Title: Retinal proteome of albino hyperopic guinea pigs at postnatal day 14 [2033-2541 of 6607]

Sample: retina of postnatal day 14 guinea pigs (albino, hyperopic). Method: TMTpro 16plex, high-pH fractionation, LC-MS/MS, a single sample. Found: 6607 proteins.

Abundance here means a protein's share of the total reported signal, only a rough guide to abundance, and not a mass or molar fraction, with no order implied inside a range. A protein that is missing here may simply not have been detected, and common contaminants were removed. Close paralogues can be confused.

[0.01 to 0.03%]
gene_name	protein_name
ABCA5	ATP binding cassette subfamily A member 5
ABHD16A	AB hydrolase-1 domain-containing protein
ACACA	Uncharacterized protein
ACADM	Uncharacterized protein
ACBD5	Acyl-CoA-binding domain-containing protein 5
ACTR10	Uncharacterized protein
ADA	A_deaminase domain-containing protein
ADRM1	RPN13_C domain-containing protein
AK2	Adenylate kinase 2, mitochondrial
AKR1C1	Aldo_ket_red domain-containing protein
ANP32B	LRRcap domain-containing protein
ANP32E	Uncharacterized protein
ANXA7	Annexin
ARFGAP3	Arf-GAP domain-containing protein
ARHGAP12	Uncharacterized protein
ARHGAP32	Uncharacterized protein
ARL6IP1	Uncharacterized protein
ARMC8	Uncharacterized protein
ARMT1	DUF89 domain-containing protein
ARSA	Sulfatase domain-containing protein
ARVCF	Uncharacterized protein
ASPH	TPR_REGION domain-containing protein
ATP13A1	Cation-transporting ATPase
ATP2B3	Calcium-transporting ATPase
Atp6v1g2	V-type proton ATPase subunit G
ATP8	ATP synthase protein 8
BBS5	Bardet-Biedl syndrome 5 protein homolog
BCAM	Uncharacterized protein
BCAS3	BCAS3 domain-containing protein
Bckdha	2-oxoisovalerate dehydrogenase subunit alpha
BDH2	Uncharacterized protein
BLOC1S2	Uncharacterized protein
BRD3	Uncharacterized protein
BRK1	Uncharacterized protein
BRSK2	Protein kinase domain-containing protein
BTF3L4	Transcription factor BTF3
C18orf32	Uncharacterized protein
C19orf53	Uncharacterized protein
C9orf64	Queuosine salvage protein
CA3	Carbonic anhydrase 3
CACNA2D4	VWFA domain-containing protein
CADM3	Uncharacterized protein
CAMK1D	Calcium/calmodulin dependent protein kinase ID
CAMLG	Uncharacterized protein
CAPN1	Uncharacterized protein
CAPNS1	Uncharacterized protein
CAPZA1	F-actin-capping protein subunit alpha
CAVIN1	Uncharacterized protein
CBX8	Chromo domain-containing protein
CCDC22	Uncharacterized protein
CCDC6	Uncharacterized protein
CCNT1	CYCLIN domain-containing protein
CD81	Tetraspanin
CELF1	Uncharacterized protein
CELF4	Uncharacterized protein
CEP152	Uncharacterized protein
CFAP20	DUF667 domain-containing protein
CFAP36	ARL2_Bind_BART domain-containing protein
CHCHD6	MICOS complex subunit
CKM	Uncharacterized protein
CLIC1	Chloride intracellular channel protein
CLPTM1	Uncharacterized protein
CLSTN1	Uncharacterized protein
CMTR1	Uncharacterized protein
Cnpy2	Saposin B-type domain-containing protein
CNTNAP1	Uncharacterized protein
COA7	Uncharacterized protein
COLGALT1	Uncharacterized protein
COPS7A	PCI domain-containing protein
COQ8B	ABC1 domain-containing protein
COX7A1	Uncharacterized protein
COX7A2L	Uncharacterized protein
CPOX	Uncharacterized protein
CRYL1	Uncharacterized protein
CSNK2A2	Protein kinase domain-containing protein
CSNK2B	Casein kinase II subunit beta
CSPG5	Uncharacterized protein
CSRP1	Uncharacterized protein
CTPS1	CTP synthase
CTSZ	Pept_C1 domain-containing protein
CUX1	Cut like homeobox 1
CYB5R1	NADH-cytochrome b5 reductase
DCAF1	LisH domain-containing protein
DCAF7	WD_REPEATS_REGION domain-containing protein
DCLK2	Doublecortin like kinase 2
Ddt	Uncharacterized protein
DECR1	Uncharacterized protein
DGAT1	O-acyltransferase
DHRS11	Uncharacterized protein
DHRS13	Uncharacterized protein
DHX36	Uncharacterized protein
DIRAS2	Uncharacterized protein
DLG3	Uncharacterized protein
DLGAP4	Uncharacterized protein
DNAJB2	J domain-containing protein
DNAJC13	DnaJ heat shock protein family (Hsp40) member C13
DPM1	Dolichol-phosphate mannosyltransferase subunit 1
DPY30	Uncharacterized protein
Dtd1	D-aminoacyl-tRNA deacylase
EEF1E1	GST C-terminal domain-containing protein
EFHD2	Uncharacterized protein
EFR3A	Uncharacterized protein
EHBP1	Uncharacterized protein
EHD3	Uncharacterized protein
EIF2A	Eukaryotic translation initiation factor 2A
EIF3K	Eukaryotic translation initiation factor 3 subunit K
ELP2	Uncharacterized protein
EMD	LEM domain-containing protein
EPS8	SH3 domain-containing protein
ERGIC1	Uncharacterized protein
ERMP1	Peptidase_M28 domain-containing protein
ESPN	Uncharacterized protein
EVI5L	Rab-GAP TBC domain-containing protein
EXOC1	Sec3-PIP2_bind domain-containing protein
EXOG	Uncharacterized protein
FAIM	Fas apoptotic inhibitory molecule
FAM3C	ILEI domain-containing protein
FAM91A1	Uncharacterized protein
FARP1	Uncharacterized protein
FBXL20	F-box domain-containing protein
FBXO38	F-box domain-containing protein
FECH	Ferrochelatase
FGF1	Multifunctional fusion protein
FIS1	Mitochondrial fission 1 protein
Fkbp2	Peptidylprolyl isomerase
FLOT1	PHB domain-containing protein
FMR1	Uncharacterized protein
FRYL	FRY like transcription coactivator
FYTTD1	Uncharacterized protein
G3BP1	Uncharacterized protein
GAK	Uncharacterized protein
GALK1	Uncharacterized protein
GALNT2	Polypeptide N-acetylgalactosaminyltransferase
Gap43	Uncharacterized protein
GC	Uncharacterized protein
GCDH	Uncharacterized protein
GFER	Sulfhydryl oxidase
GFRA2	GDNF family receptor alpha
GIT1	Uncharacterized protein
GLMN	Glomulin, FKBP associated protein
GNA13	Uncharacterized protein
GNS	N-acetylglucosamine-6-sulfatase
GPKOW	G-patch domain-containing protein
GPR179	G_PROTEIN_RECEP_F3_4 domain-containing protein
GPSM1	Uncharacterized protein
GPT2	Aminotran_1_2 domain-containing protein
GRAMD1B	VASt domain-containing protein
GRHPR	Uncharacterized protein
GRK2	G protein-coupled receptor kinase
H0V7S6	Oxysterol-binding protein
HCFC2	Host cell factor C2
HCN1	Hyperpolarization activated cyclic nucleotide gated potassium channel 1
HDDC3	HD domain-containing protein
HDHD3	Uncharacterized protein
HIBADH	3-hydroxyisobutyrate dehydrogenase
HIP1R	Uncharacterized protein
HIST2H2AB	Histone H2A
HM13	Uncharacterized protein
HOOK3	Calponin-homology (CH) domain-containing protein
HYPK	Uncharacterized protein
INPP1	Uncharacterized protein
INPP5A	Inositol polyphosphate-5-phosphatase A
IPO9	Importin 9
ISYNA1	Inos-1-P_synth domain-containing protein
ITGB5	Integrin beta
ITPA	Inosine triphosphate pyrophosphatase
ITSN2	Uncharacterized protein
KHDRBS3	KH domain-containing protein
KPNA4	Importin subunit alpha
Krt8	IF rod domain-containing protein
LAMP1	Uncharacterized protein
LARP1	HTH La-type RNA-binding domain-containing protein
LHPP	Uncharacterized protein
Lims1	LIM and senescent cell antigen-like-containing domain protein
LMAN2L	L-type lectin-like domain-containing protein
LOC100713853	Heterochromatin protein 1-binding protein 3
LOC100713989	Complex I assembly factor ACAD9, mitochondrial
LOC100714444	Cytochrome c heme lyase
LOC100721711	Transcription elongation factor A like 3
LOC100729580	Sulfotransferase
LOC100735003	Charged multivesicular body protein 1B
LOC100735288	Ribosomal protein L36a
LOC100735918	NADH dehydrogenase [ubiquinone] 1 subunit C2
LRPAP1	Uncharacterized protein
LRRC40	Uncharacterized protein
LSAMP	Limbic system associated membrane protein
LSM14A	Uncharacterized protein
LSM7	Sm domain-containing protein
LYPLAL1	Abhydrolase_2 domain-containing protein
MAB21L2	Ricin B-type lectin domain-containing protein
MAD1L1	Uncharacterized protein
MAIP1	Uncharacterized protein
MANF	Uncharacterized protein
MAP1LC3A	Uncharacterized protein
MAP7	Uncharacterized protein
MAPK3	Mitogen-activated protein kinase
MECR	PKS_ER domain-containing protein
MEF2D	MADS-box domain-containing protein
Mia2	Uncharacterized protein
MICOS13	MICOS complex subunit MIC13
MIEN1	Uncharacterized protein
MIER1	Uncharacterized protein
MMAB	Corrinoid adenosyltransferase
Mmgt1	Uncharacterized protein
MON2	Uncharacterized protein
MORC2	CW-type domain-containing protein
MPP1	Uncharacterized protein
MPP7	Uncharacterized protein
MRI1	Methylthioribose-1-phosphate isomerase
MTMR9	Myotubularin phosphatase domain-containing protein
Mxra7	Uncharacterized protein
MYCBP2	Uncharacterized protein
Naca	NAC-A/B domain-containing protein
NADH2	NADH-ubiquinone oxidoreductase chain 2
NAP1L1	Uncharacterized protein
NAPEPLD	Lactamase_B domain-containing protein
NCBP2	Nuclear cap-binding protein subunit 2
NCCRP1	FBA domain-containing protein
NDUFA13	Uncharacterized protein
NDUFB5	Uncharacterized protein
NDUFB9	Uncharacterized protein
NEBL	SH3 domain-containing protein
NECAB1	Uncharacterized protein
NECTIN1	Uncharacterized protein
NEDD4L	Uncharacterized protein
NF1	Neurofibromin 1
NIF3L1	NIF3-like protein 1
NOVA1	Uncharacterized protein
NUCB2	Uncharacterized protein
NUP62	Nsp1_C domain-containing protein
OXCT1	Succinyl-CoA:3-ketoacid-coenzyme A transferase
PABPN1	RRM domain-containing protein
PAK3	Non-specific serine/threonine protein kinase
PANK4	Pantothenate kinase 4
Papss1	Uncharacterized protein
PBDC1	Polysacc_synt_4 domain-containing protein
PCBP2	Uncharacterized protein
PCCB	Uncharacterized protein
PCID2	PCI domain-containing protein
PCIF1	WW domain-containing protein
PDCL3	Phosducin domain-containing protein
PDE8A	Phosphodiesterase
Pes1	Pescadillo homolog
PEX11B	Uncharacterized protein
PEX19	Uncharacterized protein
PEX5L	TPR_REGION domain-containing protein
PFDN1	Uncharacterized protein
PHAX	RNA_GG_bind domain-containing protein
PHF6	Uncharacterized protein
PIGS	Uncharacterized protein
PIK3C3	Phosphatidylinositol 3-kinase catalytic subunit type 3
PIK3R4	Phosphoinositide-3-kinase regulatory subunit 4
PLCD4	Phosphoinositide phospholipase C
PLCH1	Phosphoinositide phospholipase C
PLD3	Uncharacterized protein
PLEKHA6	PH domain-containing protein
PLIN3	Perilipin
PON2	Uncharacterized protein
PPIH	Peptidyl-prolyl cis-trans isomerase
PPIL2	Uncharacterized protein
PPIL4	Peptidyl-prolyl cis-trans isomerase
PPIP5K1	Inositol hexakisphosphate and diphosphoinositol-pentakisphosphate kinase
PPP1R12A	Protein phosphatase 1 regulatory subunit
PPP1R9A	Uncharacterized protein
PPP2R5A	Serine/threonine-protein phosphatase 2A 56 kDa regulatory subunit
PPP3R1	Protein phosphatase 3 regulatory subunit B, alpha
PPP4R3A	Protein phosphatase 4 regulatory subunit 3A
PREPL	Uncharacterized protein
PRKCI	Protein kinase C
Prpf38b	Uncharacterized protein
PRRC2A	BAT2_N domain-containing protein
PSMD7	MPN domain-containing protein
PTGES2	Glutaredoxin domain-containing protein
PTK2	Protein tyrosine kinase 2
PTMS	Parathymosin
PTPRS	Uncharacterized protein
PURG	Uncharacterized protein
PVALB	Parvalbumin alpha
Q9WTT1	Antithrombin III
RAB21	RAB21, member RAS oncogene family
RAB23	Uncharacterized protein
RAB24	Uncharacterized protein
RAB39B	Uncharacterized protein
RAB5C	Uncharacterized protein
RAB8A	Uncharacterized protein
RABGGTB	Geranylgeranyl transferase type-2 subunit beta
RAD23A	Uncharacterized protein
RAD23B	Uncharacterized protein
RALB	Uncharacterized protein
RALBP1	Rho-GAP domain-containing protein
RALGAPA1	Rap-GAP domain-containing protein
RBM22	Uncharacterized protein
RBM8A	RNA-binding protein 8A
RGS6	Uncharacterized protein
RNF2	RING-type domain-containing protein
RNPS1	RRM domain-containing protein
ROM1	Retinal outer segment membrane protein 1
RPL18	Ribosomal protein L18
RPL38	Uncharacterized protein
RPS17	Uncharacterized protein
RPS26	40S ribosomal protein S26
RPTOR	WD_REPEATS_REGION domain-containing protein
RRAGC	Uncharacterized protein
RRAS2	Uncharacterized protein
RSF1	PHD-type domain-containing protein
Rtn3	Reticulon
SAMD7	SAM domain-containing protein
SCAF4	Uncharacterized protein
SCAMP5	Secretory carrier-associated membrane protein
SCARB1	Uncharacterized protein
SCCPDH	Sacchrp_dh_NADP domain-containing protein
SCRIB	Uncharacterized protein
SDF2	Uncharacterized protein
SDSL	PALP domain-containing protein
SEC24B	Uncharacterized protein
SEH1L	Uncharacterized protein
SEPT9	Septin-type G domain-containing protein
SF3A2	Matrin-type domain-containing protein
SF3B5	Splicing factor 3B subunit 5
SF3B6	RRM domain-containing protein
SH3GLB2	Uncharacterized protein
SIK3	Uncharacterized protein
SLC1A5	Amino acid transporter
SLC38A3	Aa_trans domain-containing protein
SLC4A5	Anion exchange protein
SMARCB1	SWI/SNF-related matrix-associated actin-dependent regulator of chromatin subfamily B member 1
SMARCD1	SWIB domain-containing protein
SMNDC1	Tudor domain-containing protein
SNRPF	Sm domain-containing protein
SNU13	Ribonucloprotein
SORCS2	PKD domain-containing protein
SPART	MIT domain-containing protein
SPR	Uncharacterized protein
Srgap2	Uncharacterized protein
SRSF11	Serine and arginine rich splicing factor 11
SRSF5	Uncharacterized protein
SRSF6	RRM domain-containing protein
STARD7	START domain-containing protein
STK39	Protein kinase domain-containing protein
Ston1	Uncharacterized protein
STRN3	WD_REPEATS_REGION domain-containing protein
STX7	t-SNARE coiled-coil homology domain-containing protein
STXBP6	V-SNARE coiled-coil homology domain-containing protein
SUMO3	Small ubiquitin-related modifier
TARSL2	AA_TRNA_LIGASE_II domain-containing protein
Tbc1d24	Uncharacterized protein
TBL2	WD_REPEATS_REGION domain-containing protein
TDRKH	Tudor domain-containing protein
THEM4	Thioesterase superfamily member 4
THOC1	Death domain-containing protein
TIA1	Uncharacterized protein
Tmx2	Thioredoxin domain-containing protein
TMX4	Thioredoxin domain-containing protein
TNPO2	Importin N-terminal domain-containing protein
TOMM22	Uncharacterized protein
Tomm5	Uncharacterized protein
TPM1	Uncharacterized protein
TPP1	Peptidase S53 domain-containing protein
TRAPPC12	TPR_REGION domain-containing protein
TRAPPC4	Uncharacterized protein
TRAPPC9	Uncharacterized protein
TRNT1	Uncharacterized protein
TSC22D2	Uncharacterized protein
TTC21B	Uncharacterized protein
TTC7B	Uncharacterized protein
TTC8	Uncharacterized protein
TUB	Tubby-like protein
TUBG1	Tubulin gamma chain
TUSC3	Tumor suppressor candidate 3
TXLNA	Uncharacterized protein
UBA3	Ubiquitin like modifier activating enzyme 3
UBE2V1	UBIQUITIN_CONJUGAT_2 domain-containing protein
UBE2Z	UBIQUITIN_CONJUGAT_2 domain-containing protein
UBE4A	U-box domain-containing protein
UBE4B	U-box domain-containing protein
UBL4A	Ubiquitin-like domain-containing protein
UBL5	Ubiquitin-like domain-containing protein
UBR1	E3 ubiquitin-protein ligase
UBXN6	UBX domain-containing protein
UCHL5	Ubiquitin carboxyl-terminal hydrolase
UCKL1	Uridine-cytidine kinase
UQCRQ	Uncharacterized protein
USP10	Ubiquitin carboxyl-terminal hydrolase
VCPIP1	OTU domain-containing protein
VMP1	Uncharacterized protein
VPS11	Vacuolar protein sorting-associated protein 11 homolog
VPS51	Uncharacterized protein
VPS53	Vps53_N domain-containing protein
WAPL	WAPL domain-containing protein
WASF1	WH2 domain-containing protein
WBP2	GRAM domain-containing protein
WDR33	WD_REPEATS_REGION domain-containing protein
WDR77	WD_REPEATS_REGION domain-containing protein
WIPI2	Uncharacterized protein
WNK2	WNK lysine deficient protein kinase 2
XPC	Uncharacterized protein
XRCC1	Uncharacterized protein
YTHDF3	YTH domain-containing protein
ZC2HC1A	Uncharacterized protein
ZC3H13	C3H1-type domain-containing protein
ZCCHC8	CCHC-type domain-containing protein
Zfx	Uncharacterized protein
ZMPSTE24	CAAX prenyl protease
ZMYND8	Uncharacterized protein
ZNF512B	Uncharacterized protein
ZNF768	Uncharacterized protein

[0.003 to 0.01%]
gene	name
A0A286Y254	Ubiquitin-like domain-containing protein
ACAD11	Uncharacterized protein
ACAP2	Uncharacterized protein
AGAP1	Uncharacterized protein
AKT3	Uncharacterized protein
ALG2	Uncharacterized protein
AP2S1	AP complex subunit sigma
AP3M1	MHD domain-containing protein
ARFGAP1	Arf-GAP domain-containing protein
ARHGAP26	Uncharacterized protein
ARHGEF7	Uncharacterized protein
ARPC5L	Actin-related protein 2/3 complex subunit 5
ASAP2	Uncharacterized protein
ATP5IF1	Uncharacterized protein
Atp5mg	ATP synthase subunit
Banf1	Uncharacterized protein
BLVRA	Biliverdin reductase A
C12orf10	MYG1 exonuclease
CC2D1A	Uncharacterized protein
CCDC91	Uncharacterized protein
CCS	HMA domain-containing protein
Cdc40	WD_REPEATS_REGION domain-containing protein
CDIPT	CDP-diacylglycerol--inositol 3-phosphatidyltransferase
CDKN2AIP	Uncharacterized protein
CGN	Myosin_tail_1 domain-containing protein
CNPY4	DUF3456 domain-containing protein
COMT	Uncharacterized protein
CPSF3	Uncharacterized protein
Cryba2	BetaA2-crystallin
Crybb3	BetaB3-crystallin
CSRP2	Uncharacterized protein
CSTB	Cystatin domain-containing protein
DNAJA3	Uncharacterized protein
DNAJC10	DnaJ homolog subfamily C member 10
DRG1	OBG-type G domain-containing protein
EIF6	Eukaryotic translation initiation factor 6
EPHX1	Epoxide hydrolase
EXOC7	Exocyst complex component 7
FAF1	UAS domain-containing protein
FLII	Uncharacterized protein
GCA	Uncharacterized protein
GET4	Uncharacterized protein
GPD2	Glycerol-3-phosphate dehydrogenase
HEXIM1	HEXIM P-TEFb complex subunit 1
INF2	Uncharacterized protein
JAM2	Junctional adhesion molecule 2
KNG1	Uncharacterized protein
LARS2	Uncharacterized protein
LOC100714389	N-acetyltransferase domain-containing protein
LOC100717486	UBIQUITIN_CONJUGAT_2 domain-containing protein
LOC100732533	Heterogeneous nuclear ribonucleoprotein A1
Lrrc57	Uncharacterized protein
LSM6	Sm domain-containing protein
MAPK10	Mitogen-activated protein kinase 10
MARK3	Non-specific serine/threonine protein kinase
MCAT	PKS_AT domain-containing protein
ME3	Malic enzyme
MICAL1	Uncharacterized protein
NAA50	N-acetyltransferase domain-containing protein
NCK1	Cytoplasmic protein
NDUFA6	NADH dehydrogenase [ubiquinone] 1 alpha subcomplex subunit 6
NHEJ1	Uncharacterized protein
NOS1	Uncharacterized protein
NUTF2	NTF2 domain-containing protein
OLFM1	Olfactomedin-like domain-containing protein
OSGEP	Probable tRNA N6-adenosine threonylcarbamoyltransferase
PACSIN3	Uncharacterized protein
PCBD1	Uncharacterized protein
PCYT1A	CTP_transf_like domain-containing protein
PFKFB2	6PF2K domain-containing protein
PFN2	Profilin
PLEKHA5	Uncharacterized protein
Plg	Plasminogen
PNPO	Uncharacterized protein
PQBP1	WW domain-containing protein
PRKD1	Serine/threonine-protein kinase
PRPF38A	PRP38_assoc domain-containing protein
Rasa4b	RAS p21 protein activator 4
RFC1	Replication factor C subunit 1
Rps25	Uncharacterized protein
RRP12	NUC173 domain-containing protein
RTBDN	Folate_rec domain-containing protein
SCRN2	Uncharacterized protein
SEPHS1	Uncharacterized protein
SETD3	SET domain-containing protein
SLC25A35	Uncharacterized protein
Slc44a2	Uncharacterized protein
STAMBP	MPN domain-containing protein
STK24	Protein kinase domain-containing protein
STX16	t-SNARE coiled-coil homology domain-containing protein
TANC1	Tetratricopeptide repeat, ankyrin repeat and coiled-coil containing 1
TFIP11	Tuftelin-interacting protein 11
TIMM50	Mitochondrial import inner membrane translocase subunit TIM50
TMEM245	Transmembrane protein 245
TMEM63B	Uncharacterized protein
TNS3	Uncharacterized protein
TRAPPC13	Uncharacterized protein
TTR	Transthyretin
TUBB	Tubulin beta chain
VPS16	Vacuolar protein sorting-associated protein 16 homolog
VSX2	Uncharacterized protein
WDR47	Uncharacterized protein
WDR91	Uncharacterized protein